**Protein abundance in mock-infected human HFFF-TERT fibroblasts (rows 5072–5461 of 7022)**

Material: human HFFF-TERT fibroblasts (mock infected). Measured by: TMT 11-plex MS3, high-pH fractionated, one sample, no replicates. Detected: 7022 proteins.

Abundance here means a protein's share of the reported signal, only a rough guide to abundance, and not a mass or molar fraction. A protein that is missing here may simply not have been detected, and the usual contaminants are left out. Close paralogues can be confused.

RSBN1L: 28 ppm; MDP1: 28 ppm; BRAP: 28 ppm; TIMM23B: 28 ppm; IFNGR1: 28 ppm; SCAMP2: 28 ppm; ARSA: 28 ppm; CCDC32: 28 ppm; ZNF292: 28 ppm; F2R: 28 ppm; HAUS1: 28 ppm; CHD9: 28 ppm; RAB5IF: 28 ppm; TADA3: 28 ppm; TIMMDC1: 28 ppm; TGFBR1: 28 ppm.
TP53I11: 28 ppm; CTDSPL2: 27 ppm; GINS1: 27 ppm; ABHD10: 27 ppm; PNKD: 27 ppm; MTFR1: 27 ppm; SPG7: 27 ppm; MAP3K2: 27 ppm; KAT6B: 27 ppm; PITHD1: 27 ppm; CDK2AP1: 27 ppm; ZNF516: 27 ppm; STAT5B: 27 ppm; FBXO22: 27 ppm; S100A3: 27 ppm; MSRB2: 27 ppm.
NUS1: 27 ppm; CWC25: 27 ppm; RRM2B: 27 ppm; TRMT61A: 27 ppm; NCSTN: 27 ppm; SDCCAG8: 27 ppm; SHARPIN: 27 ppm; ACSF3: 27 ppm; NDUFB7: 27 ppm; MGST3: 27 ppm; NADK: 27 ppm; GAB1: 27 ppm; JAGN1: 27 ppm; NCAPG2: 27 ppm; KDM5D: 27 ppm; KIF26B: 27 ppm.
ZNF22: 27 ppm; ZFYVE9: 27 ppm; COX19: 27 ppm; ECSIT: 27 ppm; MOCS3: 27 ppm; SMG7: 27 ppm; KIAA0319L: 27 ppm; THAP12: 27 ppm; PHKA2: 27 ppm; KDM3A: 27 ppm; FIBP: 27 ppm; CEP350: 27 ppm; CEP44: 27 ppm; H2AC21: 27 ppm; CMC4: 27 ppm; C18orf21: 27 ppm.
FBXO6: 27 ppm; TGFBRAP1: 27 ppm; AP4B1: 27 ppm; SDHAF4: 27 ppm; CRTC3: 27 ppm; COA7: 27 ppm; ASXL2: 27 ppm; PRMT9: 27 ppm; CHEK1: 27 ppm; TAB2: 27 ppm; WWP2: 27 ppm; TENT4B: 27 ppm; EED: 27 ppm; PRIM2: 27 ppm; COLGALT2: 26 ppm; TTC7A: 26 ppm.
PKIG: 26 ppm; KIF22: 26 ppm; RECQL5: 26 ppm; IGFBP4: 26 ppm; FAM20B: 26 ppm; LCOR: 26 ppm; AAR2: 26 ppm; SENP8: 26 ppm; SNTA1: 26 ppm; CDC34: 26 ppm; CXXC1: 26 ppm; TYMS: 26 ppm; FAM120B: 26 ppm; RAD54L2: 26 ppm; OXTR: 26 ppm; TBP: 26 ppm.
NHP2: 26 ppm; RTL8C: 26 ppm; PABPN1: 26 ppm; RGS12: 26 ppm; SLC39A7: 26 ppm; ZHX3: 26 ppm; DHX40: 26 ppm; RER1: 26 ppm; SENP1: 26 ppm; PIBF1: 26 ppm; FHIP2B: 26 ppm; NIP7: 26 ppm; ZNF703: 26 ppm; CEP128: 26 ppm; GPR107: 26 ppm; FBXO11: 26 ppm.
NDUFB3: 26 ppm; CEBPG: 26 ppm; DCTPP1: 26 ppm; ZNF316: 26 ppm; PCBD1: 26 ppm; FARS2: 26 ppm; TOM1L1: 26 ppm; MASTL: 26 ppm; MRPL21: 26 ppm; EXOG: 26 ppm; BIRC5: 26 ppm; PUM2: 26 ppm; LRP1B: 26 ppm; HACL1: 26 ppm; HSPB6: 26 ppm; BICRA: 26 ppm.
POT1: 26 ppm; CDK7: 26 ppm; SPEG: 26 ppm; IFT81: 26 ppm; TTC38: 26 ppm; GGPS1: 26 ppm; TOR3A: 26 ppm; WDR59: 26 ppm; CWF19L2: 26 ppm; LAMTOR5: 26 ppm; HPS5: 26 ppm; DDX31: 26 ppm; ATG4B: 26 ppm; MMGT1: 26 ppm; ACOT13: 26 ppm; RAB11FIP2: 26 ppm.
MRPL33: 26 ppm; LY75: 26 ppm; LYPLA1: 26 ppm; TATDN1: 26 ppm; TENM2: 26 ppm; CALCOCO1: 26 ppm; OTULINL: 26 ppm; TARBP2: 26 ppm; WDR46: 26 ppm; UQCC6: 26 ppm; HDAC3: 26 ppm; SELENOO: 26 ppm; HECTD4: 26 ppm; C18orf32: 26 ppm; GNG2: 25 ppm; AP3M2: 25 ppm.
DDHD2: 25 ppm; MCRS1: 25 ppm; LYPLAL1: 25 ppm; H3-3A: 25 ppm; TTL: 25 ppm; UPF3A: 25 ppm; ZFAND3: 25 ppm; NRBF2: 25 ppm; VPS28: 25 ppm; SUSD5: 25 ppm; MITF: 25 ppm; CHD1L: 25 ppm; MZT2B: 25 ppm; PRR14: 25 ppm; ANAPC5: 25 ppm; SUFU: 25 ppm.
CSNK1G3: 25 ppm; MRPL50: 25 ppm; SLC39A14: 25 ppm; ARL2: 25 ppm; TMEM87A: 25 ppm; POLR3E: 25 ppm; GEMIN4: 25 ppm; ETV6: 25 ppm; RNF126: 25 ppm; MRPL55: 25 ppm; TLL2: 25 ppm; NKAPD1: 25 ppm; BTN3A1: 25 ppm; TRAPPC10: 25 ppm; SLC6A6: 25 ppm; SLC39A10: 25 ppm.
MRAS: 25 ppm; PIGK: 25 ppm; HMGN4: 25 ppm; SOS1: 25 ppm; EPHA4: 25 ppm; FDXR: 25 ppm; ACTR8: 25 ppm; ZBTB7A: 25 ppm; LDB3: 25 ppm; ARHGAP28: 25 ppm; MOCOS: 25 ppm; CLMP: 25 ppm; NDUFA6: 25 ppm; FOXJ2: 25 ppm; GORASP1: 25 ppm; ABCB10: 25 ppm.
ZBTB11: 25 ppm; GET4: 25 ppm; CDK19: 25 ppm; BET1L: 25 ppm; NXT2: 25 ppm; FBXO9: 25 ppm; TIMM10B: 25 ppm; ATP5F1EP2: 25 ppm; KATNA1: 25 ppm; CKB: 25 ppm; NCS1: 25 ppm; TUFT1: 25 ppm; ICAM5: 25 ppm; GM2A: 25 ppm; MRPL10: 24 ppm; GRK5: 24 ppm.
TINF2: 24 ppm; POLB: 24 ppm; ITM2C: 24 ppm; RABL3: 24 ppm; PDK2: 24 ppm; CENPU: 24 ppm; NOTCH1: 24 ppm; MBD3: 24 ppm; CFAP36: 24 ppm; TUBGCP4: 24 ppm; GINS3: 24 ppm; CNNM3: 24 ppm; NPAT: 24 ppm; AFAP1L1: 24 ppm; CEP89: 24 ppm; LLPH: 24 ppm.
HSD17B6: 24 ppm; CHCHD2: 24 ppm; OXA1L: 24 ppm; MRPS2: 24 ppm; TUT1: 24 ppm; RERE: 24 ppm; PPP1CC: 24 ppm; ZCCHC17: 24 ppm; RIOX2: 24 ppm; MICOS13: 24 ppm; TPST1: 24 ppm; NFKBIL1: 24 ppm; AMOTL1: 24 ppm; BCAM: 24 ppm; TOP3B: 24 ppm; CBX4: 24 ppm.
CTNNAL1: 24 ppm; CCNB1: 24 ppm; NFU1: 24 ppm; BMI1: 24 ppm; SPRYD4: 24 ppm; ARPP19: 24 ppm; C1GALT1C1: 24 ppm; QRSL1: 24 ppm; STK17B: 24 ppm; ZKSCAN1: 24 ppm; IPO13: 24 ppm; UCKL1: 24 ppm; TEAD3: 24 ppm; TLK2: 24 ppm; CAV2: 24 ppm; MRM1: 24 ppm.
TUBA4A: 24 ppm; TBC1D7: 24 ppm; COL7A1: 24 ppm; ARL6IP6: 24 ppm; CDC123: 24 ppm; ZBTB8OS: 24 ppm; SENP7: 24 ppm; NRF1: 24 ppm; CTDSPL: 24 ppm; SMAD1: 24 ppm; GSK3B: 24 ppm; PRDM2: 24 ppm; TAF2: 24 ppm; SOX6: 24 ppm; BLOC1S5: 24 ppm; LPGAT1: 24 ppm.
TRPC4AP: 24 ppm; YIPF4: 24 ppm; B4GALT1: 24 ppm; TAPT1: 24 ppm; MED23: 24 ppm; SHFL: 24 ppm; GPT2: 24 ppm; PITPNM1: 23 ppm; SAMD4A: 23 ppm; COPS7A: 23 ppm; TRAM1: 23 ppm; NUDT12: 23 ppm; SNAPIN: 23 ppm; SUDS3: 23 ppm; CALHM5: 23 ppm; CTH: 23 ppm.
DTWD1: 23 ppm; CARD9: 23 ppm; PIKFYVE: 23 ppm; ISOC1: 23 ppm; CAMK1: 23 ppm; ING1: 23 ppm; RCL1: 23 ppm; TMX4: 23 ppm; TRIM4: 23 ppm; MRPL54: 23 ppm; STX3: 23 ppm; CKS1B: 23 ppm; MECR: 23 ppm; SCAMP1: 23 ppm; RPS6KB1: 23 ppm; GLCCI1: 23 ppm.
RNF169: 23 ppm; EMC7: 23 ppm; LZTR1: 23 ppm; PYCR3: 23 ppm; COMMD5: 23 ppm; IGSF8: 23 ppm; VPS51: 23 ppm; TYW5: 23 ppm; NFATC2IP: 23 ppm; TSTD2: 23 ppm; FRY: 23 ppm; HELZ2: 23 ppm; RPS6KA6: 23 ppm; APTX: 23 ppm; ZNF106: 23 ppm; ATP8B3: 23 ppm.
EEF1AKMT2: 23 ppm; PPP1R3D: 23 ppm; CRYL1: 23 ppm; GSTM4: 23 ppm; STRBP: 23 ppm; CYBA: 23 ppm; RPRD1A: 23 ppm; EPB41L5: 23 ppm; CETN3: 23 ppm; RAPGEF2: 23 ppm; DDX28: 23 ppm; DESI2: 23 ppm; TRIM22: 23 ppm; NME3: 23 ppm; HDHD2: 23 ppm; ZCCHC9: 23 ppm.
LRIF1: 23 ppm; PEF1: 23 ppm; SKA3: 23 ppm; SCLY: 23 ppm; METTL1: 23 ppm; SEC61G: 23 ppm; NAXD: 23 ppm; PRICKLE2: 23 ppm; MRPS33: 22 ppm; ZER1: 22 ppm; PANX1: 22 ppm; PARP2: 22 ppm; NDUFS5: 22 ppm; SYDE1: 22 ppm; ENPP2: 22 ppm; NUDT15: 22 ppm.
MBTPS1: 22 ppm; RLF: 22 ppm; PSD3: 22 ppm; GSTT2: 22 ppm; SKP2: 22 ppm; IFFO1: 22 ppm; SLC35B2: 22 ppm; HDDC2: 22 ppm; BABAM2: 22 ppm; ARL2BP: 22 ppm; CUTC: 22 ppm; POLA2: 22 ppm; SLC12A9: 22 ppm; PRORP: 22 ppm; RNASEH1: 22 ppm; WASF3: 22 ppm.
RRAGC: 22 ppm; KLHL22: 22 ppm; KDM5B: 22 ppm; TRIAP1: 22 ppm; RTN2: 22 ppm; ACBD6: 22 ppm.